Signal transducer and activator of transcription (STAT1) in Bos taurus

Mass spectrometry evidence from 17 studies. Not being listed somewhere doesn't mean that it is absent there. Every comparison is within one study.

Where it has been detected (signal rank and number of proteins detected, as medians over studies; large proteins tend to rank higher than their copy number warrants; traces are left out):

- testis	#260 of 4400 (1 study)
- arcuate nucleus	#300 of 4300 (1 study)
- rumen epithelium	#320 of 3000 (1 study)
- MDBK cells (Bos taurus with Caprine alphaherpesvirus 1)	#350 of 3100 (1 study)
- anterior pituitary	#410 of 3800 (1 study)
- kidney	#520 of 5200 (1 study)
- granulosa cells	#520 of 4100 (1 study)
- MDBK cells	#510 of 3100 (1 study)
- endometrial epithelial cells	#520 of 1700 (1 study)
- corpus luteum	#540 of 1700 (1 study)
- milk somatic cells	#520 of 1500 (1 study)
- submandibular gland	#890 of 3100 (1 study)
- myoblasts	#1200 of 4800 (1 study)
- oocytes	#540 of 840 (1 study)
- embryo	#800 of 1700 (1 study)
- blastocyst	#1400 of 2000 (1 study)

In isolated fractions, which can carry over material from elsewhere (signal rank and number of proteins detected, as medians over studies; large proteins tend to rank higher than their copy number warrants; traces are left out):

- lens cortex, insoluble fraction	#210 of 1200 (1 study)

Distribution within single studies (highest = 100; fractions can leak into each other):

- ovarian cortex decellularized extracellular matrix 100, oviduct decellularized extracellular matrix 78, ovarian medulla decellularized extracellular matrix 74, endometrium decellularized extracellular matrix 50

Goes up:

- estrous cycle day >18 vs day 13-17 (regression) [corpus luteum of German Fleckvieh dairy cows]: 3.1-fold (n=8)

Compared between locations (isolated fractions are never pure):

- outer cortex region 2 vs inner cortex [insoluble fraction of lens cortex fiber cells from bovine lenses]: 2.1-fold higher (n=4)